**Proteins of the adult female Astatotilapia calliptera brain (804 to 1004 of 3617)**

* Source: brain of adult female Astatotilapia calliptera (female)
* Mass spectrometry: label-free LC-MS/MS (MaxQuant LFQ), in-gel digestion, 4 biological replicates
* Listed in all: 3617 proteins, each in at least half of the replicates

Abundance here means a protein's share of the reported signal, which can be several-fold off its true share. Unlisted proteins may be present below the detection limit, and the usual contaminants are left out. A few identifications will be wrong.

gene or accession	accession	protein	share (%)	seen in
aldh16a1	ENSACLP00000014801.1	aldehyde dehydrogenase 16 fa	0.017	4/4
synm	ENSACLP00000032262.1	synemin	0.017	4/4
rplp0	ENSACLP00000015923.1	ribosomal protein lateral stal	0.017	4/4
pdxp	ENSACLP00000018584.1	pyridoxal phosphatase	0.017	4/4
uqcrfs1	ENSACLP00000015039.1	cytochrome b-c1 complex subunit	0.017	4/4
crip2	ENSACLP00000011241.1	cysteine-rich protein 2-like	0.017	4/4
si:ch211-215k15.4	ENSACLP00000007696.1	fucolectin-4-like	0.017	4/4
aak1b	ENSACLP00000025507.1	AP2 associated kinase 1b	0.017	4/4
strap	ENSACLP00000032048.1	serine/threonine kinase recep	0.017	4/4
retsat	ENSACLP00000000689.1	retinol saturase	0.017	4/4
napab	ENSACLP00000031028.1	alpha-soluble NSF attachment pr	0.017	4/4
hsd17b12b	ENSACLP00000016353.1	very-long-chain 3-oxoacyl-Co	0.017	4/4
vps29	ENSACLP00000016397.1	VPS29 retromer complex component	0.017	4/4
chl1b	ENSACLP00000034568.1	cell adhesion molecule L1 like	0.017	4/4
srm	ENSACLP00000037411.1	spermidine synthase	0.017	4/4
PSMA6	ENSACLP00000034996.1	proteasome subunit alpha type-6	0.017	4/4
ENSACLP00000004589.1	ENSACLP00000004589.1	synuclein gamma	0.017	4/4
ugp2b	ENSACLP00000039345.1	UDP-glucose pyrophosphorylase	0.017	4/4
ndufab1b	ENSACLP00000015096.1	NADH:ubiquinone oxidoreduct	0.017	4/4
copg2	ENSACLP00000035980.1	coatomer protein complex, sub	0.017	4/4
ENSACLP00000037381.1	ENSACLP00000037381.1	cystatin-like	0.017	4/4
IMPA1	ENSACLP00000008757.1	inositol monophosphatase 1-lik	0.017	4/4
ENSACLP00000036594.1	ENSACLP00000036594.1	phenazine biosynthesis-like domain-containing pr	0.017	4/4
rps10	ENSACLP00000001045.1	ribosomal protein S10	0.017	4/4
calb2b	ENSACLP00000006910.1	calretinin-like	0.017	4/4
syt12	ENSACLP00000037521.1	synaptotagmin 12	0.017	4/4
uchl5	ENSACLP00000037291.1	ubiquitin C-terminal hydrolase	0.017	4/4
ENSACLP00000004507.1	ENSACLP00000004507.1	calpain small subunit 1-like	0.017	4/4
ndufb5	ENSACLP00000028959.1	NADH:ubiquinone oxidoreductase su	0.017	4/4
nt5e	ENSACLP00000017821.1	5-nucleotidase-like	0.017	4/4
ENSACLP00000002502.1	ENSACLP00000002502.1		0.017	4/4
ENSACLP00000033222.1	ENSACLP00000033222.1		0.017	4/4
ENSACLP00000014459.1	ENSACLP00000014459.1	cytochrome P450 2J2-like	0.017	4/4
nptnb	ENSACLP00000023058.1	neuroplastin-like	0.017	4/4
ENSACLP00000034880.1	ENSACLP00000034880.1	band 4.1-like protein 1	0.017	4/4
psmb4	ENSACLP00000014651.1	proteasome 20S subunit beta 4	0.017	4/4
eif3s10	ENSACLP00000028993.1	eukaryotic translation initiat	0.017	4/4
slc4a10a	ENSACLP00000037531.1	solute carrier family 4 mem	0.017	4/4
map1lc3a	ENSACLP00000019512.1	microtubule associated protein 1	0.016	4/4
ndufb8	ENSACLP00000006972.1	NADH:ubiquinone oxidoreductase	0.016	4/4
rars1	ENSACLP00000037175.1	arginyl-tRNA synthetase 1	0.016	4/4
gsr	ENSACLP00000005371.1	glutathione-disulfide reductase	0.016	4/4
pgm2	ENSACLP00000021400.1	phosphoglucomutase 2	0.016	4/4
inpp5jb	ENSACLP00000036252.1	inositol polyphosphate-5-pho	0.016	4/4
ephx5	ENSACLP00000037360.1	epoxide hydrolase 5	0.016	4/4
prpf19	ENSACLP00000013785.1	pre-mRNA processing factor 19	0.016	4/4
atl1	ENSACLP00000002932.1	atlastin GTPase 1	0.016	4/4
aass	ENSACLP00000027374.1	aminoadipate-semialdehyde synth	0.016	4/4
eif3bb	ENSACLP00000001288.1	eukaryotic translation initiat	0.016	4/4
prmt1	ENSACLP00000016428.1	protein arginine methyltransfe	0.016	4/4
dpp6a	ENSACLP00000015497.1	dipeptidyl peptidase like 6	0.016	4/4
psmb7	ENSACLP00000023514.1	proteasome subunit beta type-7-l	0.016	4/4
ENSACLP00000017291.1	ENSACLP00000017291.1	protein AHNAK2-like	0.016	4/4
ndufb7	ENSACLP00000035667.1	NADH:ubiquinone oxidoreductase	0.016	4/4
scp2b	ENSACLP00000040038.1	non-specific lipid-transfer pr	0.016	4/4
DDAH1	ENSACLP00000000699.1	dimethylarginine dimethylamino	0.016	4/4
nono	ENSACLP00000017616.1	non-POU domain containing, octa	0.016	4/4
ldhbb	ENSACLP00000003904.1	L-lactate dehydrogenase C chain	0.016	4/4
pclob	ENSACLP00000036469.1	piccolo presynaptic cytomatrix	0.016	4/4
slc32a1	ENSACLP00000028853.1	solute carrier family 32 member	0.016	4/4
psap	ENSACLP00000038504.1	prosaposin	0.016	4/4
ncalda	ENSACLP00000013651.1	neurocalcin-delta A	0.016	4/4
gna11a	ENSACLP00000001431.1	guanine nucleotide-binding pro	0.016	4/4
cadm3	ENSACLP00000006011.1	cell adhesion molecule 3	0.016	4/4
rgs7b	ENSACLP00000028860.1	regulator of G protein signali	0.016	4/4
vars1	ENSACLP00000038055.1	valyl-tRNA synthetase 1	0.016	4/4
si:dkey-172j4.3	ENSACLP00000032821.1	diacylglycerol kinase	0.016	4/4
PLCB4	ENSACLP00000039097.1	phospholipase C beta 4	0.016	4/4
ppp6r2b	ENSACLP00000035245.1	protein phosphatase 6 regula	0.016	4/4
cadm2a	ENSACLP00000033863.1	cell adhesion molecule 2-lik	0.015	4/4
gng3	ENSACLP00000014128.1	guanine nucleotide binding pro	0.015	4/4
appl2	ENSACLP00000039998.1	adaptor protein, phosphotyrosi	0.015	4/4
sdsl	ENSACLP00000030304.1	serine dehydratase-like	0.015	4/4
fkbp3	ENSACLP00000000565.1	FKBP prolyl isomerase 3	0.015	4/4
PHB2	ENSACLP00000034228.1	prohibitin-2-like	0.015	4/4
RAC1	ENSACLP00000041416.1	ras-related C3 botulinum toxin	0.015	4/4
sdcbp2	ENSACLP00000010146.1	syndecan binding protein (sy	0.015	4/4
ENSACLP00000009832.1	ENSACLP00000009832.1	sex hormone binding globulin	0.015	4/4
HNRNPUL1	ENSACLP00000030804.1	heterogeneous nuclear ribonu	0.015	4/4
ENSACLP00000021405.1	ENSACLP00000021405.1	alpha-internexin-like	0.015	4/4
nudc	ENSACLP00000014461.1	nuclear distribution C, dynein	0.015	4/4
kif5ba	ENSACLP00000003806.1	kinesin-1 heavy chain	0.015	4/4
tcp11l1	ENSACLP00000020881.1	t-complex 11 like 1	0.015	4/4
nipsnap3a	ENSACLP00000022680.1	protein NipSnap homolog 3A-li	0.015	4/4
ola1	ENSACLP00000016254.1	obg-like ATPase 1	0.015	4/4
isoc2	ENSACLP00000033108.1	isochorismatase domain contain	0.015	4/4
ENSACLP00000033508.1	ENSACLP00000033508.1	serine/threonine-protein phosphatase 2B catalytic	0.015	4/4
psmd8	ENSACLP00000032082.1	proteasome 26S subunit, non-ATPa	0.015	4/4
GABARAPL2	ENSACLP00000038065.1	gamma-aminobutyric acid rec	0.015	4/4
cops4	ENSACLP00000037578.1	COP9 signalosome subunit 4	0.015	4/4
clasp2	ENSACLP00000027847.1	cytoplasmic linker associated	0.015	4/4
map1sb	ENSACLP00000013891.1	microtubule-associated prote	0.015	4/4
eef1b2	ENSACLP00000005790.1	eukaryotic translation elong	0.015	4/4
ndufc2	ENSACLP00000034803.1	NADH dehydrogenase	0.015	4/4
ENSACLP00000002202.1	ENSACLP00000002202.1	protein phosphatase 1B-like	0.015	4/4
pde1a	ENSACLP00000020794.1	phosphodiesterase 1A	0.015	4/4
akr1a1b	ENSACLP00000040191.1	aldo-keto reductase family	0.015	4/4
esyt1a	ENSACLP00000009492.1	extended synaptotagmin-like p	0.015	4/4
dclk1b	ENSACLP00000000098.1	doublecortin-like kinase 1b	0.015	4/4
camk2b2	ENSACLP00000035211.1	calcium/calmodulin-dependen	0.015	4/4
kpnb1	ENSACLP00000022254.1	karyopherin subunit beta 1	0.015	4/4
capn1a	ENSACLP00000037897.1	calpain-1 catalytic subunit-lik	0.015	4/4
rps18	ENSACLP00000016157.1	ribosomal protein S18	0.015	4/4
coro1b	ENSACLP00000005215.1	coronin-1B-like	0.015	4/4
ndufa6	ENSACLP00000024489.1	NADH:ubiquinone oxidoreductase	0.015	4/4
tmpob	ENSACLP00000003874.1	thymopoietin b	0.015	4/4
xpnpep1	ENSACLP00000037173.1	X-prolyl aminopeptidase 1	0.015	4/4
pa2g4b	ENSACLP00000009020.1	proliferation-associated 2G4	0.015	4/4
me1	ENSACLP00000036223.1	malic enzyme 1	0.015	4/4
eif2s1b	ENSACLP00000036230.1	eukaryotic translation init	0.014	4/4
capza1a	ENSACLP00000032323.1	F-actin-capping protein subunit	0.014	4/4
kpnb3	ENSACLP00000003170.1	importin 5	0.014	4/4
ak2	ENSACLP00000031607.1	adenylate kinase 2	0.014	4/4
sacm1la	ENSACLP00000027304.1	phosphatidylinositide phosp	0.014	4/4
LSAMP	ENSACLP00000015783.1	limbic system associated membr	0.014	4/4
hgs	ENSACLP00000034017.1	hepatocyte growth factor-regulat	0.014	4/4
ENSACLP00000037774.1	ENSACLP00000037774.1	cofilin-2-like	0.014	4/4
pafah1b1a	ENSACLP00000030482.1	platelet activating facto	0.014	4/4
rabggta	ENSACLP00000021705.1	Rab geranylgeranyltransferase	0.014	4/4
ncanb	ENSACLP00000007409.1	neurocan	0.014	4/4
ruvbl2	ENSACLP00000037038.1	RuvB like AAA ATPase 2	0.014	4/4
rpl10a	ENSACLP00000003426.1	ribosomal protein L10a	0.014	4/4
ENSACLP00000023510.1	ENSACLP00000023510.1		0.014	4/4
rps3a	ENSACLP00000038534.1	ribosomal protein S3A	0.014	4/4
ENSACLP00000012447.1	ENSACLP00000012447.1	versican core protein-like	0.014	4/4
si:dkey-19e4.5	ENSACLP00000039065.1	probable peptidyl-tRN	0.014	4/4
bpgm	ENSACLP00000003022.1	bisphosphoglycerate mutase	0.014	4/4
DYNC1I2	ENSACLP00000009262.1	dynein, cytoplasmic 1, inte	0.014	4/4
TKT	ENSACLP00000030997.1	transketolase	0.014	4/4
acaca	ENSACLP00000011952.1	acetyl-CoA carboxylase alpha	0.014	4/4
ENSACLP00000038212.1	ENSACLP00000038212.1	solute carrier family 8 member A1	0.014	4/4
ech1	ENSACLP00000023223.1	delta(3,5)-Delta(2,4)-dienoyl-Co	0.014	4/4
tars1	ENSACLP00000027409.1	threonyl-tRNA synthetase 1	0.014	4/4
ilf3b	ENSACLP00000002441.1	interleukin enhancer binding fa	0.014	4/4
si:dkey-191g9.5	ENSACLP00000010594.1	rap1 GTPase-GDP diss	0.014	4/4
fn1b	ENSACLP00000031311.1	fibronectin-like	0.014	4/4
pfdn1	ENSACLP00000002141.1	prefoldin subunit 1	0.014	4/4
COX7A2	ENSACLP00000017079.1	cytochrome c oxidase subunit	0.014	4/4
eef1e1	ENSACLP00000029579.1	eukaryotic translation elonga	0.014	4/4
arpc4l	ENSACLP00000028588.1	actin-related protein 2/3 com	0.014	4/4
psmd14	ENSACLP00000031653.1	proteasome 26S subunit, non-A	0.014	4/4
PRKAR2B	ENSACLP00000007011.1	protein kinase cAMP-dependent	0.014	4/4
acot7	ENSACLP00000033862.1	acyl-CoA thioesterase 7	0.014	4/4
sar1b	ENSACLP00000021553.1	secretion associated Ras rela	0.014	4/4
rps16	ENSACLP00000026419.1	ribosomal protein S16	0.014	4/4
gdap1l1	ENSACLP00000024476.1	ganglioside induced differenti	0.014	4/4
fsd1	ENSACLP00000008186.1	fibronectin type III and SPRY do	0.014	4/4
ndufs5	ENSACLP00000031524.1	NADH:ubiquinone oxidoreductase	0.014	4/4
erp44	ENSACLP00000010924.1	endoplasmic reticulum protein	0.014	4/4
ENSACLP00000040715.1	ENSACLP00000040715.1	ubiquitin-conjugating enzyme E2 N	0.014	4/4
uqcrq	ENSACLP00000010103.1	cytochrome b-c1 complex subuni	0.014	4/4
clic4	ENSACLP00000029227.1	chloride intracellular channel 4	0.014	4/4
capn2b	ENSACLP00000005901.1	calpain-2 catalytic subunit-like	0.014	4/4
blmh	ENSACLP00000013557.1	bleomycin hydrolase	0.014	4/4
map2k2a	ENSACLP00000034239.1	dual specificity mitogen-act	0.014	4/4
cox4i2	ENSACLP00000010403.1	cytochrome c oxidase subunit	0.014	4/4
hnrnpub	ENSACLP00000011943.1	heterogeneous nuclear ribon	0.014	4/4
cpne7	ENSACLP00000002635.1	copine VII	0.014	3/4
letm1	ENSACLP00000017777.1	leucine zipper and EF-hand conta	0.014	4/4
ppp5c	ENSACLP00000028233.1	protein phosphatase 5 catalytic	0.014	4/4
PURA	ENSACLP00000028637.1	purine-rich element binding pr	0.014	4/4
ENSACLP00000030805.1	ENSACLP00000030805.1		0.014	4/4
tfg	ENSACLP00000040422.1	trafficking from ER to golgi re	0.014	4/4
GNG4	ENSACLP00000034643.1	G protein subunit gamma 4	0.014	4/4
blvrb	ENSACLP00000026634.1	biliverdin reductase B	0.014	4/4
dnajc6	ENSACLP00000002940.1	DnaJ (Hsp40) homolog, subfami	0.014	4/4
ENSACLP00000022258.1	ENSACLP00000022258.1	pituitary tumor-transforming gene 1 protein-int	0.014	4/4
bckdhb	ENSACLP00000035588.1	branched chain keto acid dehy	0.013	4/4
ndufs6	ENSACLP00000020806.1	NADH:ubiquinone oxidoreductas	0.013	4/4
pitrm1	ENSACLP00000001522.1	pitrilysin metallopeptidase 1	0.013	4/4
eif2s3	ENSACLP00000021915.1	eukaryotic translation initia	0.013	4/4
sirt2	ENSACLP00000017489.1	sirtuin 2	0.013	4/4
bpnt1	ENSACLP00000037449.1	3(2), 5-bisphosphate nucle	0.013	4/4
pdia4	ENSACLP00000033167.1	protein disulfide isomerase fam	0.013	4/4
SNX2	ENSACLP00000036512.1	sorting nexin 2	0.013	4/4
C11orf54	ENSACLP00000014874.1	chromosome 10 C11orf54 hom	0.013	4/4
gcat	ENSACLP00000027717.1	glycine C-acetyltransferase	0.013	4/4
rps19	ENSACLP00000041111.1	40S ribosomal protein S19	0.013	4/4
anxa6	ENSACLP00000004118.1	annexin A6	0.013	4/4
ENSACLP00000022299.1	ENSACLP00000022299.1	diacylglycerol kinase iota	0.013	4/4
rbp4	ENSACLP00000019000.1	retinol binding protein 4	0.013	4/4
EML4	ENSACLP00000012022.1	EMAP like 4	0.013	4/4
camkva	ENSACLP00000019699.1	caM kinase-like vesicle-associ	0.013	4/4
pter	ENSACLP00000022340.1	phosphotriesterase related	0.013	4/4
hpca	ENSACLP00000018867.1	hippocalcin-like protein 1	0.013	4/4
copb2	ENSACLP00000009367.1	coatomer subunit beta	0.013	4/4
FABP2	ENSACLP00000004214.1	fatty acid-binding protein, int	0.013	4/4
inpp4aa	ENSACLP00000003604.1	inositol polyphosphate-4-pho	0.013	4/4
pdpk1b	ENSACLP00000017856.1	3-phosphoinositide dependent p	0.013	4/4
gmps	ENSACLP00000004646.1	guanine monophosphate synthase	0.013	4/4
ndufa11	ENSACLP00000007604.1	NADH:ubiquinone oxidoreduct	0.013	4/4
kars1	ENSACLP00000002339.1	lysyl-tRNA synthetase 1	0.013	4/4
zgc:77486	ENSACLP00000032571.1	perilipin-3-like	0.013	4/4
ptprna	ENSACLP00000026290.1	receptor-type tyrosine-protei	0.013	4/4
PCP4	ENSACLP00000003471.1	Purkinje cell protein 4	0.013	4/4
ptpa	ENSACLP00000007672.1	protein phosphatase 2 phosphatas	0.013	4/4
snd1	ENSACLP00000033831.1	staphylococcal nuclease and tu	0.013	4/4
ndufb3	ENSACLP00000026234.1	NADH:ubiquinone oxidoreducta	0.013	4/4
mcts1	ENSACLP00000001981.1	MCTS1 re-initiation and releas	0.013	4/4
dctn3	ENSACLP00000005993.1	dynactin subunit 3	0.013	4/4
snrpd2	ENSACLP00000002556.1	small nuclear ribonucleoprote	0.013	4/4